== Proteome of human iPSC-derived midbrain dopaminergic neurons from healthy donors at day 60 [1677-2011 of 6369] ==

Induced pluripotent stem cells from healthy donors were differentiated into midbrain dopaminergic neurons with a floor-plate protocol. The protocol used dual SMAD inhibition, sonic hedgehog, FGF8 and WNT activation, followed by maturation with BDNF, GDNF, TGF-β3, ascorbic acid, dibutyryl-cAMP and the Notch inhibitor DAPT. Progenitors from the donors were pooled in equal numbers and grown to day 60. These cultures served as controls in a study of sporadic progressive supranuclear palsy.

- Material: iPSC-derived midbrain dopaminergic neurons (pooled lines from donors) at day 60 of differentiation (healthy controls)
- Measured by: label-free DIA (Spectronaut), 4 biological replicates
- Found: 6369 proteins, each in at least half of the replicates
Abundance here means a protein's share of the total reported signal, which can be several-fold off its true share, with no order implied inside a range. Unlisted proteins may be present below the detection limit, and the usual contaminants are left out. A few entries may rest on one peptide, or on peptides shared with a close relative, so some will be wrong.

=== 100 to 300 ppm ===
Gene,Accession,Name
ACTR1B,P42025,Beta-centractin
AMPD2,Q01433,AMP deaminase 2
ARL1,P40616,ADP-ribosylation factor-like protein 1
ASMTL,O95671,Probable bifunctional dTTP/UTP pyrophosphatase/methyltransferase protein
ATP6AP1,Q15904,V-type proton ATPase subunit S1
ATP6V0C,P27449,V-type proton ATPase 16 kDa proteolipid subunit c
CBX5,P45973,Chromobox protein homolog 5
DNAJC8,O75937,DnaJ homolog subfamily C member 8
FAP,Q12884,Prolyl endopeptidase FAP
GRHPR,Q9UBQ7,Glyoxylate reductase/hydroxypyruvate reductase
ILK,Q13418,Scaffold protein ILK
LYPLAL1,Q5VWZ2,Lysophospholipase-like protein 1
NDUFS8,O00217,"NADH dehydrogenase [ubiquinone] iron-sulfur protein 8, mitochondrial"
NES,P48681,Nestin
NFASC,O94856,Neurofascin
PDLIM7,Q9NR12,PDZ and LIM domain protein 7
PIN1,Q13526,Peptidyl-prolyl cis-trans isomerase NIMA-interacting 1
PMPCA,Q10713,Mitochondrial-processing peptidase subunit alpha
PRNP,P04156,Major prion protein
PRRC1,Q96M27,Protein PRRC1
QARS1,P47897,Glutamine--tRNA ligase
S100B,P04271,Protein S100-B
SCD,O00767,Stearoyl-CoA desaturase
SSR3,Q9UNL2,Translocon-associated protein subunit gamma
SYPL1,Q16563,Synaptophysin-like protein 1
UBA6,A0AVT1,Ubiquitin-like modifier-activating enzyme 6
UBAP2L,Q14157,Ubiquitin-associated protein 2-like
UBR4,Q5T4S7,E3 ubiquitin-protein ligase UBR4
UTS2,O95399,Urotensin-2

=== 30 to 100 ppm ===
Gene,Protein id,Name
ABHD14B,Q96IU4,Putative protein-lysine deacylase ABHD14B
ABI1,Q8IZP0,Abl interactor 1
ABI2,Q9NYB9,Abl interactor 2
ACAA1,P09110,"3-ketoacyl-CoA thiolase, peroxisomal"
ACAD9,Q9H845,"Complex I assembly factor ACAD9, mitochondrial"
ACADM,P11310,"Medium-chain specific acyl-CoA dehydrogenase, mitochondrial"
ACOT9,Q9Y305,"Acyl-coenzyme A thioesterase 9, mitochondrial"
ADAR,P55265,Double-stranded RNA-specific adenosine deaminase
ADISSP,Q9GZN8,Adipose-secreted signaling protein
AGPAT1,Q99943,1-acyl-sn-glycerol-3-phosphate acyltransferase alpha
ALDH1A1,P00352,Aldehyde dehydrogenase 1A1
ALG2,Q9H553,"Alpha-1,3/1,6-mannosyltransferase ALG2"
ALYREF,Q86V81,THO complex subunit 4
ANXA11,P50995,Annexin A11
ANXA7,P20073,Annexin A7
AP3S1,Q92572,AP-3 complex subunit sigma-1
APLP1,P51693,Amyloid beta precursor like protein 1
ARFGAP1,Q8N6T3,ADP-ribosylation factor GTPase-activating protein 1
ARL2,P36404,ADP-ribosylation factor-like protein 2
ARRB1,P49407,Beta-arrestin-1
ARVCF,O00192,Splicing regulator ARVCF
ASPH,Q12797,Aspartyl/asparaginyl beta-hydroxylase
ATP13A1,Q9HD20,Endoplasmic reticulum transmembrane helix translocase
ATP6V0D2,Q8N8Y2,V-type proton ATPase subunit d 2
ATP6V1G2,O95670,V-type proton ATPase subunit G 2
ATXN2L,Q8WWM7,Ataxin-2-like protein
BCKDHB,P21953,"2-oxoisovalerate dehydrogenase subunit beta, mitochondrial"
BCLAF1,Q9NYF8,Bcl-2-associated transcription factor 1
BDNF,P23560,Neurotrophic factor BDNF precursor form
BPNT2,Q9NX62,"Golgi-resident adenosine 3',5'-bisphosphate 3'-phosphatase"
C4B,P0C0L5,Complement C4-B
CACNA1I,Q9P0X4,Voltage-dependent T-type calcium channel subunit alpha-1I
CADM2,Q8N3J6,Cell adhesion molecule 2
CADM4,Q8NFZ8,Cell adhesion molecule 4
CAMK2B,Q13554,Calcium/calmodulin-dependent protein kinase type II subunit beta
CBFB,Q13951,Core-binding factor subunit beta
CBX1,P83916,Chromobox protein homolog 1
CCDC6,Q16204,Coiled-coil domain-containing protein 6
CCS,O14618,Copper chaperone for superoxide dismutase
CD9,P21926,CD9 antigen
CDH24,Q86UP0,Cadherin-24
CDIPT,O14735,CDP-diacylglycerol--inositol 3-phosphatidyltransferase
CDK5,Q00535,Cyclin-dependent kinase 5
CDS2,O95674,Phosphatidate cytidylyltransferase 2
CEP170,Q5SW79,Centrosomal protein of 170 kDa
CHCHD3,Q9NX63,MICOS complex subunit MIC19
CHMP1A,Q9HD42,Charged multivesicular body protein 1a
CHMP2A,O43633,Charged multivesicular body protein 2a
CIAPIN1,Q6FI81,Anamorsin
CLPP,Q16740,"ATP-dependent Clp protease proteolytic subunit, mitochondrial"
CMBL,Q96DG6,Carboxymethylenebutenolidase homolog
CNBP,P62633,CCHC-type zinc finger nucleic acid binding protein
CNTNAP2,Q9UHC6,Contactin-associated protein-like 2
COL18A1,P39060,Collagen alpha-1(XVIII) chain
COLGALT1,Q8NBJ5,Procollagen galactosyltransferase 1
COPS2,P61201,COP9 signalosome complex subunit 2
CORO7,P57737,Coronin-7
CRAT,P43155,Carnitine O-acetyltransferase
CRK,P46108,Adapter molecule crk
CSPG4,Q6UVK1,Chondroitin sulfate proteoglycan 4
CTBP1,Q13363,C-terminal-binding protein 1
CTPS1,P17812,CTP synthase 1
CUL2,Q13617,Cullin-2
DCLK2,Q8N568,Serine/threonine-protein kinase DCLK2
DDRGK1,Q96HY6,DDRGK domain-containing protein 1
DFFA,O00273,DNA fragmentation factor subunit alpha
DIP2A,Q14689,Disco-interacting protein 2 homolog A
DNAJC5,Q9H3Z4,DnaJ homolog subfamily C member 5
DNASE2,O00115,Deoxyribonuclease-2-alpha
DNM2,P50570,Dynamin-2
DPP6,P42658,A-type potassium channel modulatory protein DPP6
DYNLT1,P63172,Dynein light chain Tctex-type 1
ECPAS,Q5VYK3,Proteasome adapter and scaffold protein ECM29
EIF1AX,P47813,"Eukaryotic translation initiation factor 1A, X-chromosomal"
EIF3I,Q13347,Eukaryotic translation initiation factor 3 subunit I
ELAVL2,Q12926,ELAV-like protein 2
ELAVL3,Q14576,ELAV-like protein 3
EMC1,Q8N766,ER membrane protein complex subunit 1
EPB41,P11171,Protein 4.1
EPHB2,P29323,Ephrin type-B receptor 2
EPN1,Q9Y6I3,Epsin-1
ESYT1,Q9BSJ8,Extended synaptotagmin-1
ESYT2,A0FGR8,Extended synaptotagmin-2
EXOC7,Q9UPT5,Exocyst complex component 7
FHL2,Q14192,Four and a half LIM domains protein 2
FKBP11,Q9NYL4,Peptidyl-prolyl cis-trans isomerase FKBP11
FRMPD1,Q5SYB0,FERM and PDZ domain-containing protein 1
FSTL1,Q12841,Follistatin-related protein 1
G3BP1,Q13283,Ras GTPase-activating protein-binding protein 1
G3BP2,Q9UN86,Ras GTPase-activating protein-binding protein 2
GALNS,P34059,N-acetylgalactosamine-6-sulfatase
GALNT2,Q10471,Polypeptide N-acetylgalactosaminyltransferase 2
GAMT,Q14353,Guanidinoacetate N-methyltransferase
GCN1,Q92616,Stalled ribosome sensor GCN1
GDAP1L1,Q96MZ0,Ganglioside-induced differentiation-associated protein 1-like 1
GEMIN4,P57678,Gem-associated protein 4
GHITM,Q9H3K2,Growth hormone-inducible transmembrane protein
GLRX,P35754,Glutaredoxin-1
GMPPB,Q9Y5P6,Mannose-1-phosphate guanylyltransferase catalytic subunit beta
GNL1,P36915,Guanine nucleotide-binding protein-like 1
GPHN,Q9NQX3,Gephyrin
GPRASP3,Q6PI77,G protein-coupled receptor associated sorting protein 3
H1-0,P07305,Histone H1.0
HP1BP3,Q5SSJ5,Heterochromatin protein 1-binding protein 3
HSPA6,P17066,Heat shock 70 kDa protein 6
HSPB6,O14558,Heat shock protein beta-6
HUNK,P57058,Hormonally up-regulated neu tumor-associated kinase
HUWE1,Q7Z6Z7,E3 ubiquitin-protein ligase HUWE1
HYPK,Q9NX55,Huntingtin-interacting protein K
IAH1,Q2TAA2,Isoamyl acetate-hydrolyzing esterase 1 homolog
IDH3B,O43837,"Isocitrate dehydrogenase [NAD] subunit beta, mitochondrial"
IDS,P22304,Iduronate 2-sulfatase
IGF2BP2,Q9Y6M1,Insulin-like growth factor 2 mRNA-binding protein 2
IGF2BP3,O00425,Insulin-like growth factor 2 mRNA-binding protein 3
IGF2R,P11717,Cation-independent mannose-6-phosphate receptor
ILVBL,A1L0T0,2-hydroxyacyl-CoA lyase 2
INPP1,P49441,Inositol polyphosphate 1-phosphatase
IPO9,Q96P70,Importin-9
ISOC1,Q96CN7,Isochorismatase domain-containing protein 1
ISOC2,Q96AB3,Isochorismatase domain-containing protein 2
ITGAV,P06756,Integrin alpha-V
ITGB6,P18564,Integrin beta-6
IVD,P26440,"Isovaleryl-CoA dehydrogenase, mitochondrial"
KGD4,P82909,Alpha-ketoglutarate dehydrogenase component 4
LANCL2,Q9NS86,LanC-like protein 2
LEMD2,Q8NC56,LEM domain-containing protein 2
LIPA,P38571,Lysosomal acid lipase/cholesteryl ester hydrolase
LSM2,Q9Y333,U6 snRNA-associated Sm-like protein LSm2
LSM4,Q9Y4Z0,U6 snRNA-associated Sm-like protein LSm4
LSM7,Q9UK45,U6 snRNA-associated Sm-like protein LSm7
LUC7L2,Q9Y383,Putative RNA-binding protein Luc7-like 2
LUM,P51884,Lumican
MACF1,Q9UPN3,"Microtubule-actin cross-linking factor 1, isoforms 1/2/3/4/5"
MAGED2,Q9UNF1,Melanoma-associated antigen D2
MAOA,P21397,Amine oxidase [flavin-containing] A
MAP1S,Q66K74,Microtubule-associated protein 1S
MAP2K1,Q02750,Dual specificity mitogen-activated protein kinase kinase 1
MAP2K2,P36507,Dual specificity mitogen-activated protein kinase kinase 2
MATN4,O95460,Matrilin-4
MCRIP1,C9JLW8,Mapk-regulated corepressor-interacting protein 1
MEAK7,Q6P9B6,MTOR-associated protein MEAK7
MIEN1,Q9BRT3,Migration and invasion enhancer 1
MOGS,Q13724,Mannosyl-oligosaccharide glucosidase
MPI,P34949,Mannose-6-phosphate isomerase
MRPL39,Q9NYK5,Large ribosomal subunit protein mL39
MRPS27,Q92552,Small ribosomal subunit protein mS27
MTAP,Q13126,S-methyl-5'-thioadenosine phosphorylase
MYO1D,O94832,Unconventional myosin-Id
MYT1L,Q9UL68,Myelin transcription factor 1-like protein
NAA15,Q9BXJ9,"N-alpha-acetyltransferase 15, NatA auxiliary subunit"
NAGLU,P54802,Alpha-N-acetylglucosaminidase
NAXD,Q8IW45,ATP-dependent (S)-NAD(P)H-hydrate dehydratase
NDUFA8,P51970,NADH dehydrogenase [ubiquinone] 1 alpha subcomplex subunit 8
NDUFB3,O43676,NADH dehydrogenase [ubiquinone] 1 beta subcomplex subunit 3
NDUFB9,Q9Y6M9,NADH dehydrogenase [ubiquinone] 1 beta subcomplex subunit 9
NDUFS5,O43920,NADH dehydrogenase [ubiquinone] iron-sulfur protein 5
NDUFS7,O75251,"NADH dehydrogenase [ubiquinone] iron-sulfur protein 7, mitochondrial"
NECTIN2,Q92692,Nectin-2
NEGR1,Q7Z3B1,Neuronal growth regulator 1
NFYB,P25208,Nuclear transcription factor Y subunit beta
NHLRC2,Q8NBF2,NHL repeat-containing protein 2
NIPSNAP3A,Q9UFN0,Protein NipSnap homolog 3A
NISCH,Q9Y2I1,Nischarin
NIT2,Q9NQR4,Omega-amidase NIT2
NMT1,P30419,Glycylpeptide N-tetradecanoyltransferase 1
NPLOC4,Q8TAT6,Nuclear protein localization protein 4 homolog
NTM,Q9P121,Neurotrimin
NUDCD3,Q8IVD9,NudC domain-containing protein 3
NUDT2,P50583,Bis(5'-nucleosyl)-tetraphosphatase [asymmetrical]
OGN,P20774,Mimecan
OGT,O15294,UDP-N-acetylglucosamine--peptide N-acetylglucosaminyltransferase 110 kDa subunit
OIT3,Q8WWZ8,Oncoprotein-induced transcript 3 protein
OLFML3,Q9NRN5,Olfactomedin-like protein 3
OSBP,P22059,Oxysterol-binding protein 1
OSTF1,Q92882,Osteoclast-stimulating factor 1
P3H3,Q8IVL6,Prolyl 3-hydroxylase 3
P4HA3,Q7Z4N8,Prolyl 4-hydroxylase subunit alpha-3
PAPSS2,O95340,Bifunctional 3'-phosphoadenosine 5'-phosphosulfate synthase 2
PARVA,Q9NVD7,Alpha-parvin
PC,P11498,"Pyruvate carboxylase, mitochondrial"
PCCA,P05165,"Propionyl-CoA carboxylase alpha chain, mitochondrial"
PCDH17,O14917,Protocadherin-17
PCK2,Q16822,"Phosphoenolpyruvate carboxykinase [GTP], mitochondrial"
PCOLCE,Q15113,Procollagen C-endopeptidase enhancer 1
PDE12,Q6L8Q7,"2',5'-phosphodiesterase 12"
PDE6D,O43924,"Retinal rod rhodopsin-sensitive cGMP 3',5'-cyclic phosphodiesterase subunit delta"
PDIA5,Q14554,Protein disulfide-isomerase A5
PDLIM4,P50479,PDZ and LIM domain protein 4
PFDN4,Q9NQP4,Prefoldin subunit 4
PGAP1,Q75T13,GPI inositol-deacylase
PHF5A,Q7RTV0,PHD finger-like domain-containing protein 5A
PIP4K2B,P78356,Phosphatidylinositol 5-phosphate 4-kinase type-2 beta
PIP4P1,Q86T03,"Type 1 phosphatidylinositol 4,5-bisphosphate 4-phosphatase"
PLAA,Q9Y263,Phospholipase A-2-activating protein
PLPPR1,Q8TBJ4,Phospholipid phosphatase-related protein type 1
PLPPR3,Q6T4P5,Phospholipid phosphatase-related protein type 3
PNP,P00491,Purine nucleoside phosphorylase
POFUT1,Q9H488,GDP-fucose protein O-fucosyltransferase 1
POGLUT3,Q7Z4H8,Protein O-glucosyltransferase 3
PPCS,Q9HAB8,Phosphopantothenate--cysteine ligase
PPIC,P45877,Peptidyl-prolyl cis-trans isomerase C
PPID,Q08752,Peptidyl-prolyl cis-trans isomerase D
PPM1A,P35813,Protein phosphatase 1A
PPM1G,O15355,Protein phosphatase 1G
PPP2R2A,P63151,Serine/threonine-protein phosphatase 2A 55 kDa regulatory subunit B alpha isoform
PPP5C,P53041,Serine/threonine-protein phosphatase 5
PRPF8,Q6P2Q9,Pre-mRNA-processing-splicing factor 8
PRPSAP2,O60256,Phosphoribosyl pyrophosphate synthase-associated protein 2
PSIP1,O75475,PC4 and SFRS1-interacting protein
PSME3,P61289,Proteasome activator complex subunit 3
PTGFRN,Q9P2B2,Prostaglandin F2 receptor negative regulator
PTGR1,Q14914,Prostaglandin reductase 1
PTPN1,P18031,Tyrosine-protein phosphatase non-receptor type 1
PTPN11,Q06124,Tyrosine-protein phosphatase non-receptor type 11
PXDN,Q92626,Peroxidasin homolog
RAB2B,Q8WUD1,Ras-related protein Rab-2B
RAB39B,Q96DA2,Ras-related protein Rab-39B
RAB8B,Q92930,Ras-related protein Rab-8B
RAD23A,P54725,UV excision repair protein RAD23 homolog A
RBBP9,O75884,Serine hydrolase RBBP9
RBM14,Q96PK6,RNA-binding protein 14
RBM39,Q14498,RNA-binding protein 39
RETSAT,Q6NUM9,"All-trans-retinol 13,14-reductase"
REXO2,Q9Y3B8,"Oligoribonuclease, mitochondrial"
RMDN1,Q96DB5,Regulator of microtubule dynamics protein 1
RNMT,O43148,mRNA cap guanine-N(7) methyltransferase
RPA1,P27694,Replication protein A 70 kDa DNA-binding subunit
RPA3,P35244,Replication protein A 14 kDa subunit
RPE,Q96AT9,Ribulose-phosphate 3-epimerase
RPL24,P83731,Large ribosomal subunit protein eL24
RSU1,Q15404,Ras suppressor protein 1
RTCA,O00442,RNA 3'-terminal phosphate cyclase
S100A13,Q99584,Protein S100-A13
SBDS,Q9Y3A5,Ribosome maturation protein SBDS
SCAMP5,Q8TAC9,Secretory carrier-associated membrane protein 5
SCO1,O75880,"Protein SCO1 homolog, mitochondrial"
SDCBP,O00560,Syntenin-1
SDSL,Q96GA7,Serine dehydratase-like
SEC23IP,Q9Y6Y8,SEC23-interacting protein
SFRP1,Q8N474,Secreted frizzled-related protein 1
SGTB,Q96EQ0,Small glutamine-rich tetratricopeptide repeat-containing protein beta
SH3BGRL2,Q9UJC5,SH3 domain-binding glutamic acid-rich-like protein 2
SH3PXD2B,A1X283,SH3 and PX domain-containing protein 2B
SLC1A4,P43007,Neutral amino acid transporter A
SLC22A17,Q8WUG5,Solute carrier family 22 member 17
SLC25A12,O75746,"Electrogenic aspartate/glutamate antiporter SLC25A12, mitochondrial"
SNRPA1,P09661,U2 small nuclear ribonucleoprotein A'
SNU13,P55769,NHP2-like protein 1
SNX27,Q96L92,Sorting nexin-27
SNX9,Q9Y5X1,Sorting nexin-9
SPNS1,Q9H2V7,Protein spinster homolog 1
SPON1,Q9HCB6,Spondin-1
SPTBN2,O15020,"Spectrin beta chain, non-erythrocytic 2"
SPTLC1,O15269,Serine palmitoyltransferase 1
SRP68,Q9UHB9,Signal recognition particle subunit SRP68
SRRM2,Q9UQ35,Serine/arginine repetitive matrix protein 2
SRRT,Q9BXP5,Serrate RNA effector molecule homolog
SRSF5,Q13243,Serine/arginine-rich splicing factor 5
STAT1,P42224,Signal transducer and activator of transcription 1-alpha/beta
STOML2,Q9UJZ1,"Stomatin-like protein 2, mitochondrial"
SUCLG2,Q96I99,"Succinate--CoA ligase [GDP-forming] subunit beta, mitochondrial"
SUMO2,P61956,Small ubiquitin-related modifier 2
SURF4,O15260,Surfeit locus protein 4
SV2B,Q7L1I2,Synaptic vesicle glycoprotein 2B
SVIL,O95425,Supervillin
SYN2,Q92777,Synapsin-2
TAX1BP3,O14907,Tax1-binding protein 3
TBC1D24,Q9ULP9,TBC1 domain family member 24
TBL2,Q9Y4P3,Transducin beta-like protein 2
TCEAL9,Q9UHQ7,Transcription elongation factor A protein-like 9
TECR,Q9NZ01,Very-long-chain enoyl-CoA reductase
TFRC,P02786,Transferrin receptor protein 1
TIMM10,P62072,Mitochondrial import inner membrane translocase subunit Tim10
TIMM44,O43615,Mitochondrial import inner membrane translocase subunit TIM44
TIMM8A,O60220,Mitochondrial import inner membrane translocase subunit Tim8 A
TIMP1,P01033,Metalloproteinase inhibitor 1
TMED1,Q13445,Transmembrane emp24 domain-containing protein 1
TMEM33,P57088,Transmembrane protein 33
TMEM65,Q6PI78,Transmembrane protein 65
TOM1,O60784,Target of Myb1 membrane trafficking protein
TOMM6,Q96B49,Mitochondrial import receptor subunit TOM6 homolog
TPD52,P55327,Tumor protein D52
TRMT10C,Q7L0Y3,tRNA methyltransferase 10 homolog C
TSC22D1,Q15714,TSC22 domain family protein 1
TSPO,P30536,Translocator protein
TTC1,Q99614,Tetratricopeptide repeat protein 1
TWSG1,Q9GZX9,Twisted gastrulation protein homolog 1
U2AF1,Q01081,Splicing factor U2AF 35 kDa subunit
UBE2D2,P62837,Ubiquitin-conjugating enzyme E2 D2
UBE2K,P61086,Ubiquitin-conjugating enzyme E2 K
UBE3A,Q05086,Ubiquitin-protein ligase E3A
UCHL5,Q9Y5K5,Ubiquitin carboxyl-terminal hydrolase isozyme L5
UCN,P55089,Urocortin
UFL1,O94874,E3 UFM1-protein ligase 1
UPF1,Q92900,Regulator of nonsense transcripts 1
USP47,Q96K76,Ubiquitin carboxyl-terminal hydrolase 47
USP7,Q93009,Ubiquitin carboxyl-terminal hydrolase 7
USP9X,Q93008,Ubiquitin carboxyl-terminal hydrolase 9X
VPS4A,Q9UN37,Vacuolar protein sorting-associated protein 4A
VPS52,Q8N1B4,Vacuolar protein sorting-associated protein 52 homolog
VSNL1,P62760,Visinin-like protein 1
WBP2,Q969T9,WW domain-binding protein 2
WDFY1,Q8IWB7,WD repeat and FYVE domain-containing protein 1
WDR47,O94967,WD repeat-containing protein 47
WDR77,Q9BQA1,Methylosome protein WDR77
ZNF207,O43670,BUB3-interacting and GLEBS motif-containing protein ZNF207